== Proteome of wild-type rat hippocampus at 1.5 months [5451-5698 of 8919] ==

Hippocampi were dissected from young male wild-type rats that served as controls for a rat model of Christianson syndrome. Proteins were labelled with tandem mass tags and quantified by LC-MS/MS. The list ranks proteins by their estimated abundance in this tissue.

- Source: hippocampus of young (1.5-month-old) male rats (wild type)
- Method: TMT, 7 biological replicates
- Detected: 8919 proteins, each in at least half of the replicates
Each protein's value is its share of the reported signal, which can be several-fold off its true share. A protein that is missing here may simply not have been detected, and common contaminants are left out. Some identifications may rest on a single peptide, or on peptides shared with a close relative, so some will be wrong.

- Serpina3n – Serine protease inhibitor A3N [A0A0H2UHI5]  12 ppm
- Bid – BH3-interacting domain death agonist [Q9JLT6]  12 ppm
- Glmn – Glomulin, FKBP associated protein [D3ZKQ3]  12 ppm
- Pm20d2 – Xaa-Arg dipeptidase [D4AAB5]  12 ppm
- Amigo1 – Amphoterin-induced protein 1 [Q80ZD7]  12 ppm
- Atg4c – Cysteine protease [F1M3M0]  12 ppm
- Tprn – Taperin [Q5XHX2]  12 ppm
- Anapc7 – Anaphase promoting complex subunit 7 [D3ZIT4]  12 ppm
- Psmb9 – Proteasome subunit beta type-9 [P28077]  12 ppm
- Tbc1d7 – TBC1 domain family member 7 [D4AAY4]  12 ppm
- Atg101 – Autophagy-related protein 101 [Q6AY69]  12 ppm
- Cdk9 – Cyclin-dependent kinase 9 [Q641Z4]  12 ppm
- Stox2 – Storkhead box 2 [A0A0G2K0Y3]  12 ppm
- Gabarap – Gamma-aminobutyric acid receptor-associated protein [P60517]  12 ppm
- RSA [Q5XIM3]  12 ppm
- Mtss1 – MTSS I-BAR domain containing 1 [D3ZYM5]  12 ppm
- Plekhf2 – Pleckstrin homology domain-containing family F member 2 [B1WBV4]  12 ppm
- Mrpl23 – Large ribosomal subunit protein uL23m [Q63750]  12 ppm
- Meioc – Meiosis specific with coiled-coil domain [D4A1P7]  12 ppm
- Cystm1 – Cysteine-rich and transmembrane domain-containing protein 1 [D3ZR95]  12 ppm
- Nrsn1 – Neurensin 1 [G3V892]  12 ppm
- Tyro3 – Tyrosine-protein kinase receptor TYRO3 [F1M7U7]  12 ppm
- Mfge8 – Lactadherin [Q1PBJ1]  12 ppm
- Ift122 – Intraflagellar transport protein 122 homolog [A0A0G2JZL6]  12 ppm
- Stk16 – Serine/threonine-protein kinase 16 [P57760]  12 ppm
- Timm17b – Translocase of inner mitochondrial membrane 17b [D4ACA5]  12 ppm
- Tcf20 – Transcription factor 20 [D3ZG21]  12 ppm
- Ythdc1 – YTH domain-containing protein 1 [Q9QY02]  12 ppm
- Tnk2 – non-specific protein-tyrosine kinase [A0A0G2JYY3]  12 ppm
- Megf8 – Multiple epidermal growth factor-like domains protein 8 [Q9QYP0]  12 ppm
- Pcmtd1 – Protein-L-isoaspartate O-methyltransferase domain-containing protein 1 [D4A629]  12 ppm
- Ube2f – NEDD8-conjugating enzyme UBE2F [Q5U203]  12 ppm
- Ascc1 – Activating signal cointegrator 1 complex subunit 1 [G3V619]  12 ppm
- Tbl1x [G3V6G5]  12 ppm
- Mrpl10 [D3ZX69]  12 ppm
- Ttl – Tubulin--tyrosine ligase [G3V8C8]  12 ppm
- Ttc8 – Tetratricopeptide repeat protein 8 [B1WBT5]  12 ppm
- Tmed5 – Transmembrane emp24 domain-containing protein 5 [Q6AXN3]  12 ppm
- Sqle – Squalene monooxygenase [P52020]  12 ppm
- Swi5 – DNA repair protein SWI5 homolog [Q63ZV7]  12 ppm
- Tacc2 – Transforming, acidic coiled-coil containing protein 2 [D3ZXK3]  12 ppm
- Slc5a7 – High affinity choline transporter 1 [G3V7G1]  12 ppm
- Wdr24 – GATOR2 complex protein WDR24 [G3V8L0]  12 ppm
- Otub2 – ubiquitinyl hydrolase 1 [D3ZAR8]  12 ppm
- Rabl3 [D4A1C1]  12 ppm
- Enpep – Glutamyl aminopeptidase [P50123]  12 ppm
- Paxbp1 – PAX3 and PAX7 binding protein 1 [D4A8C8]  12 ppm
- Gskip [A0A0H2UHD3]  12 ppm
- F13a1 – Coagulation factor XIII A chain [G3V811]  12 ppm
- Kcnip3 – Calsenilin [Q9JM47]  12 ppm
- Plekhb2 – Pleckstrin homology domain containing B2 [D4A263]  12 ppm
- Map1 – T-kininogen 1 [P01048]  12 ppm
- Ppp1r18 [A0A0G2K8B3]  12 ppm
- Tor1aip2 – Torsin-1A-interacting protein 2 [Q6P752]  12 ppm
- Trmt1l – tRNA (guanine(27)-N(2))-dimethyltransferase [Q496Z9]  12 ppm
- Bptf – Bromodomain PHD finger transcription factor [A0A0G2K7N8]  12 ppm
- Tbc1d14 – TBC1 domain family, member 14 [A0A0G2K2K3]  12 ppm
- Taok3 – Serine/threonine-protein kinase TAO3 [Q53UA7]  12 ppm
- Kcnj11 – ATP-sensitive inward rectifier potassium channel 11 [P70673]  12 ppm
- Celf3 – CUGBP Elav-like family member 3 [D4A916]  12 ppm
- Ube2b – Ubiquitin-conjugating enzyme E2 B [P63149]  12 ppm
- Pecam1 – Platelet endothelial cell adhesion molecule [Q3SWT0]  12 ppm
- Wsb2 – WD repeat and SOCS box-containing protein 2 [Q66HE3]  12 ppm
- Rc3h2 – RING-type E3 ubiquitin transferase [D3ZBM2]  12 ppm
- Tmem14c – Transmembrane protein 14C [B0BNJ9]  12 ppm
- Syk – Tyrosine-protein kinase [D3ZH44]  12 ppm
- Ephb6 – Ephrin type-B receptor 6 [P0C0K7]  12 ppm
- Cnn1 – Calponin-1 [Q08290]  12 ppm
- Lyrm1 – LYR motif-containing protein 1 [B2RYU8]  12 ppm
- Hspbap1 – HSPB1-associated protein 1 [Q5BKC6]  12 ppm
- Slc7a1 – Cationic amino acid transporter-1 [P70608]  12 ppm
- Ddx41 [B2RYL8]  12 ppm
- Dnajc17 – DnaJ homolog subfamily C member 17 [D3ZSC8]  12 ppm
- Sgsm2 – Small G protein signaling modulator 2 [D3ZW66]  12 ppm
- Usf2 – Upstream stimulatory factor 2 [A0A0G2K3J3]  12 ppm
- Prpf40b – Pre-mRNA-processing factor 40 homolog B [F1LTJ8]  12 ppm
- Fut8 – Alpha-(1,6)-fucosyltransferase [Q6EV76]  12 ppm
- Elovl5 – Very long chain fatty acid elongase 5 [Q920L7]  12 ppm
- C9h2orf69 – Similar to human chromosome 2 open reading frame 69 [G3V7A7]  12 ppm
- Spag1 – Sperm-associated antigen 1 [Q5U2X2]  12 ppm
- Lemd3 – Inner nuclear membrane protein Man1 [F1LWZ8]  12 ppm
- Trir – Telomerase RNA component interacting RNase [D3ZGR7]  12 ppm
- Ednrb – Endothelin receptor type B [P21451]  12 ppm
- Rpap1 – RNA polymerase II-associated protein 1 [Q3T1I9]  12 ppm
- Ift25 – Intraflagellar transport 25 [B1WC57]  11 ppm
- Tmem68 – Transmembrane protein 68 [D3ZF19]  11 ppm
- Mthfsd – Methenyltetrahydrofolate synthetase domain containing [M0R5E8]  11 ppm
- Spata33 [D3Z8L2]  11 ppm
- Nrip2 [D3ZPL0]  11 ppm
- Mrps24 [A0A0G2K9G3]  11 ppm
- Mars2 – Methionine--tRNA ligase, mitochondrial [D4A9V7]  11 ppm
- Kcnj16 – Inward rectifier potassium channel 16 [P52191]  11 ppm
- Rsrc2 – Arginine/serine-rich coiled-coil protein 2 [Q5PQR4]  11 ppm
- Stard5 – StAR-related lipid transfer protein 5 [D3ZN38]  11 ppm
- Slc8a3 – Sodium/calcium exchanger 3 [P70549]  11 ppm
- Ralyl – RALY RNA binding protein-like [F7F855]  11 ppm
- Armcx2 – Armadillo repeat containing, X-linked 2 [Q642B5]  11 ppm
- Rnf7 – cullin-RING-type E3 NEDD8 transferase [D3Z8P1]  11 ppm
- Tmem165 – Putative divalent cation/proton antiporter TMEM165 [Q4V899]  11 ppm
- Mrpl22 – Large ribosomal subunit protein uL22m [P0C2C0]  11 ppm
- Arhgef10l – Rho guanine nucleotide exchange factor 10-like protein [M0RAV6]  11 ppm
- Tubb1 – Tubulin beta chain [M0R8B6]  11 ppm
- Zc3h12b – Zinc finger CCCH-type containing 12B [D4ACQ4]  11 ppm
- Pde11a – Dual 3',5'-cyclic-AMP and -GMP phosphodiesterase 11A [Q8VID6]  11 ppm
- Celf4 [F1M6I9]  11 ppm
- Sin3a – Paired amphipathic helix protein Sin3a [D3ZBP2]  11 ppm
- Sclt1 – Sodium channel and clathrin linker 1 [Q8CJ99]  11 ppm
- Slc24a4 – Slc24a4 protein [D3ZCC3]  11 ppm
- Rgmb – Repulsive guidance molecule BMP co-receptor b [M0RB24]  11 ppm
- Kiaa0319l – KIAA0319 like [F1M4J1]  11 ppm
- Wdr59 – WD repeat domain 59 [D3ZGZ9]  11 ppm
- Rragd – Ras-related GTP-binding protein [B2RZ38]  11 ppm
- Tmem53 – Transmembrane protein 53 [A0A0G2K1Q4]  11 ppm
- Vip – Vip protein [B0BNF3]  11 ppm
- Otud6a – ubiquitinyl hydrolase 1 [D3ZX46]  11 ppm
- Kctd10 – BTB/POZ domain-containing adapter for CUL3-mediated RhoA degradation protein 3 [Q7TPL3]  11 ppm
- Kdm3b – Lysine-specific demethylase [M0RDF1]  11 ppm
- Lage3 [D3ZPW6]  11 ppm
- Ankh – ANKH inorganic pyrophosphate transport regulator [F1LN34]  11 ppm
- Ldlr – Low-density lipoprotein receptor [G3V7A5]  11 ppm
- Qrich1 – Glutamine-rich 1 [A0A0G2JX16]  11 ppm
- Cavin2 – Caveolae-associated protein 2 [Q66H98]  11 ppm
- Znf148 – Zinc finger protein 148 [Q62806]  11 ppm
- Cers1 – Growth differentiation factor 1 [Q1HL14]  11 ppm
- Ccp110 – Centriolar coiled-coil protein 110 [D4A3J9]  11 ppm
- Zc3hav1 – Zinc finger CCCH-type antiviral protein 1 [F7F0B1]  11 ppm
- Zfpl1 – Zinc finger protein-like 1 [M0RCA3]  11 ppm
- Gfra1 – GDNF family receptor alpha-1 [Q62997]  11 ppm
- F2 – Prothrombin [G3V843]  11 ppm
- Polb – DNA polymerase beta [P06766]  11 ppm
- Dhx32 – Putative pre-mRNA-splicing factor ATP-dependent RNA helicase DHX32 [D3ZGJ0]  11 ppm
- Traf7 – E3 ubiquitin-protein ligase TRAF7 [B1WBW7]  11 ppm
- Prpf39 – Pre-mRNA-processing factor 39 [D4A5S9]  11 ppm
- Ighm [F1LM30]  11 ppm
- Sgpp1 – Sphingosine-1-phosphate phosphatase 1 [Q99P55]  11 ppm
- RGD1308601 [D4A3X1]  11 ppm
- Gtf2a1 – Transcription initiation factor IIA subunit 1 [O08949]  11 ppm
- Fat1 – FAT atypical cadherin 1 [A0A0G2K5L1]  11 ppm
- Rnf25 – Ring finger protein 25 [D3ZQ26]  11 ppm
- Pard3 – Partitioning defective 3 homolog [A0A0G2K9M8]  11 ppm
- Mfsd10 – Major facilitator superfamily domain containing 10 [D3ZD83]  11 ppm
- Apbb1ip – Amyloid beta A4 precursor protein-binding family B member 1-interacting protein [D3ZDZ1]  11 ppm
- Hspa14 – Heat shock 70 kDa protein 14 [Q6AYB4]  11 ppm
- C5h1orf50 – Similar to human chromosome 1 open reading frame 50 [D4A7G9]  11 ppm
- Manbal – Mannosidase beta like [Q5BJY8]  11 ppm
- Smim12 – Small integral membrane protein 12 [D4ACP2]  11 ppm
- Gstt3 [D3Z8I7]  11 ppm
- Sod3 – Extracellular superoxide dismutase [Cu-Zn] [Q08420]  11 ppm
- Kctd3 – Potassium channel tetramerization domain containing 3 [D3ZNX0]  11 ppm
- Tmem201 – Transmembrane protein 201 [D3ZBW3]  11 ppm
- Cdh20 – Cadherin-20 [G3V7W5]  11 ppm
- Phlpp2 – PH domain leucine-rich repeat-containing protein phosphatase 2 [D4A254]  11 ppm
- Chrm3 – Muscarinic acetylcholine receptor M3 [P08483]  11 ppm
- Fbln2 – Fibulin-2 [G3V6X1]  11 ppm
- Rpa3 – Replication protein A3 [D4A845]  11 ppm
- Jcad – Junctional cadherin 5 associated [F1M6T3]  11 ppm
- Polr2g – DNA-directed RNA polymerase II subunit RPB7 [P62489]  11 ppm
- Ercc4 – DNA repair endonuclease XPF [D3ZT95]  11 ppm
- Fastkd2 – FAST kinase domain-containing protein 2, mitochondrial [Q5M7V7]  11 ppm
- Nalcn – Sodium leak channel NALCN [F1LS19]  11 ppm
- Tfcp2 [A0A0G2JTJ9]  11 ppm
- Doc2b – Double C2-like domain-containing protein beta [P70610]  11 ppm
- Pole3 – DNA polymerase epsilon subunit 3 [Q642A5]  11 ppm
- Stat6 – Signal transducer and activator of transcription [Q1KQ07]  11 ppm
- Emc6 – ER membrane protein complex subunit 6 [D4ABX9]  11 ppm
- Nos1ap – Carboxyl-terminal PDZ ligand of neuronal nitric oxide synthase protein [F1M9N8]  11 ppm
- Wapl – Wings apart-like protein homolog [D4ADT3]  11 ppm
- Gpaa1 – GPI-anchor transamidase component GPAA1 [Q6AYM8]  11 ppm
- Mrps11 – Mitochondrial ribosomal protein S11 [D4A040]  11 ppm
- Or8i2 – Olfactory receptor [D3ZTQ7]  11 ppm
- Bscl2 – Seipin [Q5FVJ6]  11 ppm
- Bbs9 – Bardet-Biedl syndrome 9 [F1M285]  11 ppm
- Trpc6 – Transient receptor potential Ca2+ channel 6A [Q99N78]  11 ppm
- Ppp1r14b – Protein phosphatase 1 regulatory subunit 14B [Q8K3F3]  11 ppm
- Las1l – LAS1-like, ribosome biogenesis factor [F7FJR8]  11 ppm
- Lonp2 – Lon protease homolog 2, peroxisomal [Q3MIB4]  11 ppm
- Tspyl5 – Testis-specific Y-encoded-like protein 5 [D3ZLU5]  11 ppm
- Fbxo45 [A0A0G2JWY6]  11 ppm
- Mettl3 – mRNA m(6)A methyltransferase [Q4V8G6]  11 ppm
- Fa2h – Fatty acid 2-hydroxylase [Q2LAM0]  11 ppm
- RT1-A2 – RT1 class I, A2 [Q6MGB8]  11 ppm
- Ppp4r1 – Protein phosphatase 4, regulatory subunit 1 [F1LRK9]  11 ppm
- Exosc7 – Ribosomal RNA-processing protein 42 [G3V6K3]  11 ppm
- Fntb – Protein farnesyltransferase subunit beta [Q02293]  11 ppm
- Cnot7 [B3DMA5]  11 ppm
- Polr2d – RNA polymerase II subunit D [D4A259]  11 ppm
- Smad5 – Mothers against decapentaplegic homolog 5 [Q9R1V3]  11 ppm
- Trim35 – Tripartite motif-containing 35 [G3V769]  11 ppm
- Pitpnm3 – Membrane-associated phosphatidylinositol transfer protein 3 [M0RDK4]  11 ppm
- Usp46 – Ubiquitin carboxyl-terminal hydrolase 46 [F1M625]  11 ppm
- Plch1 – Phosphoinositide phospholipase C [A0A096MJW8]  11 ppm
- Nsrp1 – Nuclear speckle splicing regulatory protein 1 [Q4FZU3]  11 ppm
- Gan – Gigaxonin [D3ZRI9]  11 ppm
- Ahsa2 – Activator of HSP90 ATPase homolog 2 [A0A0G2K7W5]  11 ppm
- Gpr162 – G protein-coupled receptor 162 [D4AAS1]  11 ppm
- Rcn3 [A0A0G2K022]  11 ppm
- Ggact – Gamma-glutamylaminecyclotransferase [Q4KM86]  11 ppm
- Ankrd42 – Ankyrin repeat domain 42 [D3ZA25]  11 ppm
- Pdzd7 – PDZ domain containing 7 [D4AAZ9]  11 ppm
- Mzt2b [D4AA02]  11 ppm
- B630019K06Rik [D3ZL45]  11 ppm
- Dda1 – DET1- and DDB1-associated protein 1 [D4AED2]  11 ppm
- Hcls1 – Hematopoietic lineage cell-specific protein [Q68FX4]  11 ppm
- Lemd2 – LEM domain containing 2 [Q4KM57]  11 ppm
- Plin3 [M0RA08]  11 ppm
- Tdrp – Testis development-related protein [Q498E2]  11 ppm
- Tspan9 – Tetraspanin-9 [D4AAV9]  11 ppm
- Slc9a5 – Sodium/hydrogen exchanger 5 [Q9Z0X2]  11 ppm
- Serpina3m – Serpin family A member 3M [F1LR92]  11 ppm
- Agmat – Guanidino acid hydrolase, mitochondrial [Q0D2L3]  11 ppm
- Borcs8 – BLOC-1 related complex subunit 8 [D3Z8D3]  11 ppm
- Gpr39 – G protein-coupled receptor 39-1b [A6QR73]  11 ppm
- Rapgef6 [D3ZTL8]  11 ppm
- Deptor – DEP domain containing MTOR-interacting protein [F1M8Y4]  11 ppm
- Usp34 – ubiquitinyl hydrolase 1 [A0A0G2JTF5]  11 ppm
- Kptn – Kaptin (Actin binding protein) (Predicted), isoform CRA_a [B2RYG4]  10 ppm
- Xrcc1 – DNA repair protein XRCC1 [Q9ESZ0]  10 ppm
- Camk2n1 – Calcium/calmodulin-dependent protein kinase II inhibitor 1 [Q9JI15]  10 ppm
- Arg1 – Arginase-1 [P07824]  10 ppm
- Apob – Apolipoprotein B-100 [Q7TMA5]  10 ppm
- Mmab – Metabolism of cobalamin associated B [M0R959]  10 ppm
- Ankle2 [A0A0G2JXE5]  10 ppm
- Fam241b [B0BMZ1]  10 ppm
- Rapgef5 – Rap guanine nucleotide exchange factor 5 [P83900]  10 ppm
- Rhoc – Ras homolog gene family, member C [B2RYP0]  10 ppm
- Tmem132b [F1LVX6]  10 ppm
- Rapgef3 – Rap guanine nucleotide exchange factor 3 [Q3B7C8]  10 ppm
- Atg13 – Autophagy-related protein 13 [D3ZA45]  10 ppm
- Shf – Src homology 2 domain containing F [F1M4K0]  10 ppm
- Soat1 – O-acyltransferase [G3V6J2]  10 ppm
- Dtymk – dTMP kinase [D3ZUJ5]  10 ppm
- Sergef – Secretion regulating guanine nucleotide exchange factor [D3ZN16]  10 ppm
- Pcdha12 – Protocadherin alpha 12 [Q767I0]  10 ppm
- Gne – Bifunctional UDP-N-acetylglucosamine 2-epimerase/N-acetylmannosamine kinase [O35826]  10 ppm
- Hddc3 – Guanosine-3',5'-bis(diphosphate) 3'-pyrophosphohydrolase MESH1 [D4A500]  10 ppm
- Dmac2 – Distal membrane-arm assembly complex protein 2 [Q5I0I4]  10 ppm
- Pkig [Q6YH22]  10 ppm
- Tm7sf2 [Q5BK21]  10 ppm
- Zfp428 – Zinc finger protein 428 [D4A7Q6]  10 ppm
- Ptprc – Receptor-type tyrosine-protein phosphatase C [P04157]  10 ppm
- Slc25a44 – Solute carrier family 25, member 44 [D3ZSN7]  10 ppm
- Usp35 – ubiquitinyl hydrolase 1 [F1M8S4]  10 ppm
- Svil – Supervillin [F1M155]  10 ppm
- Rbm27 – RNA binding motif protein 27 [F1M1R4]  10 ppm
- Tmem160 [D3ZZU4]  10 ppm
- Prpf38b – Pre-mRNA-splicing factor 38B [Q6AXY7]  10 ppm
- Stard3 [Q5U2T5]  10 ppm
- Cers2 – Ceramide synthase 2 [G3V8V4]  10 ppm